Title: Rattus norvegicus Ubqln2 (Ubiquilin 2) [D4AA63]

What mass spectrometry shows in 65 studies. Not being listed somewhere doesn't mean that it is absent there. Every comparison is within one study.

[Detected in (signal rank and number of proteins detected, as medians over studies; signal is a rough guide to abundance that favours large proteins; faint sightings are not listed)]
  medial amygdala — no. 590 of 4500 (1 study)
  INS-1E cells — no. 810 of 6300 (2 studies, 320 to 1300)
  prostate — no. 690 of 3900 (1 study)
  cortical neurons — no. 650 of 3300 (2 studies, 550 to 750)
  visual cortex — no. 530 of 1900 (1 study)
  spinal cord — no. 1100 of 6700 (2 studies, 580 to 1600)
  cultured neuronal cells — no. 1100 of 6300 (1 study)
  PC12 cells — no. 880 of 3700 (2 studies, 650 to 1100)
  hippocampus — no. 940 of 4200 (10 studies, middle half 590 to 1600)
  heart primordium — no. 1500 of 7200 (1 study)
  cerebral cortex — no. 1200 of 3900 (1 study)
  astrocytes — no. 1100 of 3700 (1 study)
  neocortex — no. 1100 of 3300 (1 study)
  NR8383 cells — no. 1500 of 6000 (1 study)
  brain — no. 1300 of 3300 (5 studies, 470 to 2000)
  trigeminal ganglion — no. 1500 of 4800 (1 study)
  spinal dorsal horn — no. 920 of 1700 (1 study)
  neurointermediate lobe of pituitary — no. 2000 of 7400 (2 studies, 1500 to 2400)
  nucleus accumbens — no. 1800 of 5900 (2 studies, 1000 to 2500)
  lung — no. 2000 of 7600 (2 studies, 1400 to 2600)
  primitive heart tube — no. 2000 of 7100 (1 study)
  cardiac fibroblasts — no. 1300 of 2800 (1 study)
  oligodendrocyte precursor cells — no. 1500 of 3400 (1 study)
  Sertoli cells — no. 1700 of 4400 (1 study)
  left atrium — no. 2000 of 5600 (1 study)
  liver — no. 1700 of 4100 (5 studies, 1500 to 2800)
  right atrium — no. 2100 of 5700 (1 study)
  ovary — no. 1400 of 2400 (1 study)
  cardiomyocytes — no. 1800 of 4000 (3 studies, 1200 to 3400)
  frontal cortex — no. 2200 of 5800 (2 studies, 1500 to 3000)
  bone marrow mesenchymal stromal cells — no. 2500 of 7300 (1 study)
  kidney — no. 2600 of 7300 (3 studies, 2100 to 3100)
  cerebellar white matter — no. 2200 of 4900 (1 study)
  testis — no. 2400 of 5600 (1 study)
  cerebellum molecular layer — no. 2400 of 5100 (1 study)
  cardiomyocyte-neuron co-culture — no. 1700 of 2500 (1 study)
  heart — no. 2300 of 4200 (4 studies, 420 to 4700)
  glomerulus — no. 2800 of 6200 (1 study)
  submandibular gland — no. 2400 of 4700 (1 study)
  thymus — no. 2200 of 3800 (1 study)
  left ventricle — no. 2600 of 5400 (1 study)
  right ventricle — no. 2700 of 5300 (1 study)
  kidney tubules — no. 3000 of 5900 (1 study)
  heart left ventricle — no. 2300 of 3300 (2 studies, 2000 to 2600)
  medial prefrontal cortex — no. 2700 of 4500 (1 study)
  spermatocytes — no. 2900 of 4300 (1 study)
  spermatids — no. 3000 of 4200 (1 study)
  INS-1 cells — no. 3300 of 5000 (1 study)

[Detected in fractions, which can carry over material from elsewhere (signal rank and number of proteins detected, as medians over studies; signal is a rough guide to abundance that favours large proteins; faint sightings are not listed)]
  INS-1E cells, cytoplasm — no. 420 of 6800 (1 study)
  hippocampus, synaptoneurosomes — no. 1000 of 3800 (1 study)

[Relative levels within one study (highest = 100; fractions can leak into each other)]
  fractions of INS-1E cells: cytoplasm 100, whole 22, nucleus 3, membranes 3

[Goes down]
  right cerebral cortex of adult rats; MCAO with 7 days reperfusion vs sham: 1.5-fold (n=4)

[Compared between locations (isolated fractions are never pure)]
  Rattus norvegicus INS-1E cells; cytoplasm vs total lysate: 3.4-fold higher (n=3)
  Rattus norvegicus INS-1E cells; membrane fraction vs total lysate: 8-fold lower (n=3)
  Rattus norvegicus INS-1E cells; nucleus vs total lysate: 5.4-fold lower (n=3)
  heart tissue of rats; right atrium vs right ventricle: 1.8-fold higher (n=3)